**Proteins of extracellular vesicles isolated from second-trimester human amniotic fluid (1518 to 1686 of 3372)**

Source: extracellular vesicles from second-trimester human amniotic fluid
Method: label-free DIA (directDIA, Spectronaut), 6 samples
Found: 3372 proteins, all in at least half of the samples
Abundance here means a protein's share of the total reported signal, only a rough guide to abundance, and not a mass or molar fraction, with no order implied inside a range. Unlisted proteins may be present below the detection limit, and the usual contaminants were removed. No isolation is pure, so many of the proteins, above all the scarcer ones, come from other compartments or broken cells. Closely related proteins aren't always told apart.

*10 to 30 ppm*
Gene name,Name,Usual location
A2M,Alpha-2-macroglobulin,secreted
A2ML1,Alpha-2-macroglobulin-like protein 1,secreted
ABCG2,Broad substrate specificity ATP-binding cassette transporter ABCG2,cell membrane and apical cell membrane
ABCG5,ATP-binding cassette sub-family G member 5,cell membrane and apical cell membrane
ACSL5,Long-chain-fatty-acid--CoA ligase 5,mitochondrion and endoplasmic reticulum
ADSS2,Adenylosuccinate synthetase isozyme 2,cytoplasm and mitochondrion
AGR3,Anterior gradient protein 3,endoplasmic reticulum
AHSA1,Activator of 90 kDa heat shock protein ATPase homolog 1,cytoplasm and cytosol
ANO1,Anoctamin-1,apical cell membrane and presynapse
ANXA10,Annexin A10,
AP1G1,AP-1 complex subunit gamma-1,Golgi and cytoplasmic vesicle
APCS,Serum amyloid P-component,secreted
AQP5,Aquaporin-5,apical cell membrane and cell membrane
ARL13B,ADP-ribosylation factor-like protein 13B,cell projection and cilium membrane
ARL8B,ADP-ribosylation factor-like protein 8B,late endosome membrane and lysosome
ARMT1,Damage-control phosphatase ARMT1,
ASAH1,Acid ceramidase,lysosome and secreted
ATP6AP1,V-type proton ATPase subunit S1,endoplasmic reticulum and cytoplasmic vesicle
ATP6V0D1,V-type proton ATPase subunit d 1,membrane and lysosome
ATP6V1E1,V-type proton ATPase subunit E 1,apical cell membrane and cytoplasmic vesicle
B4GALT4,"Beta-1,4-galactosyltransferase 4",Golgi and secreted
BAX,Apoptosis regulator BAX,mitochondrion and cytoplasm
BOLA2,BolA-like protein 2,cytoplasm and nucleus
C11orf52,Uncharacterized protein C11orf52,
CACYBP,Calcyclin-binding protein,nucleus and cytoplasm
CASP3,Caspase-3,cytoplasm
CASP6,Caspase-6,cytoplasm and nucleus
CC2D1B,Coiled-coil and C2 domain-containing protein 1B,nucleus
CEMIP,Cell migration-inducing and hyaluronan-binding protein,nucleus and cytoplasm
CFH,Complement factor H,secreted
COPB2,Coatomer subunit beta',cytoplasm and cytosol
COPS2,COP9 signalosome complex subunit 2,cytoplasm and nucleus
CSE1L,Exportin-2,cytoplasm and nucleus
DARS1,"Aspartate--tRNA ligase, cytoplasmic",cytoplasm and cytosol
DDB1,DNA damage-binding protein 1,cytoplasm and nucleus
DDT,D-dopachrome decarboxylase,cytoplasm
DENR,Density-regulated protein,cytoplasm
DOCK5,Dedicator of cytokinesis protein 5,cytoplasm and cell membrane
DPP3,Dipeptidyl peptidase 3,cytoplasm and cytosol
DPYD,Dihydropyrimidine dehydrogenase [NADP(+)],cytoplasm
DSC2,Desmocollin-2,cell membrane and cell junction
ECE1,Endothelin-converting enzyme 1,cell membrane
EIF1,Eukaryotic translation initiation factor 1,cytoplasm
EIF2S1,Eukaryotic translation initiation factor 2 subunit 1,cytoplasm and stress granule
EIF3A,Eukaryotic translation initiation factor 3 subunit A,cytoplasm
EIF4E,Eukaryotic translation initiation factor 4E,cytoplasm and p-body
EIF5,Eukaryotic translation initiation factor 5,cytoplasm
EMILIN1,EMILIN-1,secreted and extracellular space
EPHB4,Ephrin type-B receptor 4,cell membrane
EPN3,Epsin-3,cytoplasm and perinuclear region
ERAP1,Endoplasmic reticulum aminopeptidase 1,endoplasmic reticulum
ETFB,Electron transfer flavoprotein subunit beta,mitochondrion
EXOC7,Exocyst complex component 7,cytoplasm and cytosol
F7,Coagulation factor VII,secreted
FBXO2,F-box only protein 2,cytoplasm and microsome membrane
FNTA,Protein farnesyltransferase/geranylgeranyltransferase type-1 subunit alpha,
GBA3,Cytosolic beta-glucosidase,cytoplasm and cytosol
GDF6,Growth/differentiation factor 6,secreted
GDPD2,Glycerophosphoinositol inositolphosphodiesterase GDPD2,cell membrane and cytoplasm
GET3,ATPase GET3,cytoplasm and endoplasmic reticulum
GH1,Somatotropin,secreted
GLRX,Glutaredoxin-1,cytoplasm
GNB4,Guanine nucleotide-binding protein subunit beta-4,
GPX1,Glutathione peroxidase 1,cytoplasm and mitochondrion
H1-4/H1-3/H1-2,Histone H1.4,nucleus and chromosome
HSPH1,Heat shock protein 105 kDa,cytoplasm
HYOU1,Hypoxia up-regulated protein 1,endoplasmic reticulum
IFT140,Intraflagellar transport protein 140 homolog,cytoplasm and cytoskeleton
IGF2R,Cation-independent mannose-6-phosphate receptor,Golgi and endosome membrane
IGKV2D-24/IGKV2-24,Probable non-functional immunoglobulin kappa variable 2D-24,secreted and cell membrane
ITGB1BP1,Integrin beta-1-binding protein 1,nucleus and cytoplasm
JPT2,Jupiter microtubule associated homolog 2,cytoplasm and nucleus
LAMB1,Laminin subunit beta-1,secreted and extracellular space
LIPF,Gastric triacylglycerol lipase,secreted
MAB21L4,Protein mab-21-like 4,
MAP2K2,Dual specificity mitogen-activated protein kinase kinase 2,cytoplasm and membrane
MATN2,Matrilin-2,secreted
MEMO1,Protein MEMO1,
MICAL1,[F-actin]-monooxygenase MICAL1,cytoplasm and cytoskeleton
MLEC,Malectin,endoplasmic reticulum
MMP2,72 kDa type IV collagenase,secreted and extracellular space
MMRN2,Multimerin-2,secreted and extracellular space
NARS1,"Asparagine--tRNA ligase, cytoplasmic",cytoplasm
NCMAP,Noncompact myelin-associated protein,cell membrane
NHERF2,Na(+)/H(+) exchange regulatory cofactor NHE-RF2,endomembrane system and nucleus
NHLRC2,NHL repeat-containing protein 2,cytoplasm and cytosol
NHSL3,NHS-like protein 3,
NIPSNAP1,Protein NipSnap homolog 1,mitochondrion
P4HB,Protein disulfide-isomerase,endoplasmic reticulum and melanosome
PAPSS2,Bifunctional 3'-phosphoadenosine 5'-phosphosulfate synthase 2,
PDCD4,Programmed cell death protein 4,nucleus and cytoplasm
PELI2,E3 ubiquitin-protein ligase pellino homolog 2,
PHOSPHO1,Phosphoethanolamine/phosphocholine phosphatase,extracellular vesicle
PLEKHA1,Pleckstrin homology domain-containing family A member 1,cytoplasm and cell membrane
PLPP1,Phospholipid phosphatase 1,cell membrane and apical cell membrane
PLPP3,Phospholipid phosphatase 3,cell membrane and basolateral cell membrane
PNKD,Probable thioesterase PNKD,cell membrane and mitochondrion
PPP2R2A,Serine/threonine-protein phosphatase 2A 55 kDa regulatory subunit B alpha isoform,
PREP,Prolyl endopeptidase,cytoplasm
PRKAG1,5'-AMP-activated protein kinase subunit gamma-1,
PRNP,Major prion protein,cell membrane and Golgi
PROCR,Endothelial protein C receptor,membrane
PSAT1,Phosphoserine aminotransferase,
PSG4,Pregnancy-specific beta-1-glycoprotein 4,secreted
PSMA6,Proteasome subunit alpha type-6,cytoplasm and nucleus
PSMC1,26S proteasome regulatory subunit 4,cytoplasm and nucleus
PSMD5,26S proteasome non-ATPase regulatory subunit 5,
PTER,N-acetyltaurine hydrolase,cytoplasm and cytosol
PTPN13,Tyrosine-protein phosphatase non-receptor type 13,cytoplasm and cytoskeleton
PTPRF,Receptor-type tyrosine-protein phosphatase F,membrane
PVR,PVR cell adhesion molecule,
RAB2B,Ras-related protein Rab-2B,cell membrane and endoplasmic reticulum
RACGAP1,Rac GTPase-activating protein 1,nucleus and cytoplasm
RASA2,Ras GTPase-activating protein 2,cytoplasm and perinuclear region
RBKS,Ribokinase,cytoplasm and nucleus
RFFL,E3 ubiquitin-protein ligase rififylin,cytoplasm and cytosol
RHOC,Rho-related GTP-binding protein RhoC,cell membrane and cleavage furrow
RIPOR1,Rho family-interacting cell polarization regulator 1,cytoplasm and Golgi
RIT1,GTP-binding protein Rit1,cell membrane
ROCK1,Rho-associated protein kinase 1,cytoplasm and cytoskeleton
RPL13,Large ribosomal subunit protein eL13,cytoplasm
RPL28,Large ribosomal subunit protein eL28,cytoplasm
RPL3,Large ribosomal subunit protein uL3,nucleus and nucleolus
RPL35,Large ribosomal subunit protein uL29,cytoplasm
RPS27L,Ribosomal protein eS27-like,
RTCB,RNA-splicing ligase RtcB homolog,nucleus and cytoplasm
RTN4RL2,Reticulon-4 receptor-like 2,cell membrane and membrane raft
SAR1A,Small COPII coat GTPase SAR1A,endoplasmic reticulum and Golgi
SAT2,Thialysine N-epsilon-acetyltransferase,cytoplasm
SEC23A,Protein transport protein Sec23A,cytoplasmic vesicle and copii-coated vesicle membrane
SERPINA10,Protein Z-dependent protease inhibitor,secreted
SERPINA7,Thyroxine-binding globulin,secreted
SH3BGRL,Adapter SH3BGRL,cytoplasm and cytosol
SLC12A1,Solute carrier family 12 member 1,apical cell membrane
SLC38A3,Sodium-coupled neutral amino acid transporter 3,cell membrane and basolateral cell membrane
SMS,Spermine synthase,
SNRPD3,Small nuclear ribonucleoprotein Sm D3,cytoplasm and cytosol
SNX27,Sorting nexin-27,early endosome membrane and cytoplasm
SOD1,Superoxide dismutase [Cu-Zn],cytoplasm and nucleus
SPINK5,Serine protease inhibitor Kazal-type 5,secreted
SPPL2B,Signal peptide peptidase-like 2B,cell membrane and Golgi
SPTAN1,"Spectrin alpha chain, non-erythrocytic 1",cytoplasm and cytoskeleton
SPTBN1,"Spectrin beta chain, non-erythrocytic 1",cytoplasm and cytoskeleton
SRSF3,Serine/arginine-rich splicing factor 3,nucleus and cytoplasm
STRAP,Serine-threonine kinase receptor-associated protein,cytoplasm and nucleus
STX4,Syntaxin-4,cell membrane and cell projection
STXBP3,Syntaxin-binding protein 3,cytoplasm and cytosol
SUGT1,Protein SGT1 homolog,cytoplasm and nucleus
SYTL1,Synaptotagmin-like protein 1,cell membrane
TAOK2,Serine/threonine-protein kinase TAO2,cytoplasmic vesicle membrane and cytoplasm
TC2N,Tandem C2 domains nuclear protein,nucleus
TDP2,Tyrosyl-DNA phosphodiesterase 2,nucleus and pml body
THBS4,Thrombospondin-4,endoplasmic reticulum and sarcoplasmic reticulum
THSD4,Thrombospondin type-1 domain-containing protein 4,secreted and extracellular space
TMEM67,Meckelin,cell membrane and endoplasmic reticulum
TNIK,TRAF2 and NCK-interacting protein kinase,nucleus and cytoplasm
TNPO1,Transportin-1,cytoplasm and nucleus
TOM1L2,TOM1-like protein 2,
TOMM34,Mitochondrial import receptor subunit TOM34,cytoplasm and mitochondrion
TPM4,Tropomyosin alpha-4 chain,cytoplasm and cytoskeleton
TRAPPC3,Trafficking protein particle complex subunit 3,Golgi and endoplasmic reticulum
TTYH2,Protein tweety homolog 2,cell membrane
UFD1,Ubiquitin recognition factor in ER-associated degradation protein 1,nucleus and cytoplasm
UMOD,Uromodulin,apical cell membrane and basolateral cell membrane
WBP2,WW domain-binding protein 2,cytoplasm and nucleus
WDFY1,WD repeat and FYVE domain-containing protein 1,early endosome
WDR19,WD repeat-containing protein 19,cell projection and cilium
WDR37,WD repeat-containing protein 37,cytoplasm and nucleus
ZFYVE19,Abscission/NoCut checkpoint regulator,cytoplasm and cytoskeleton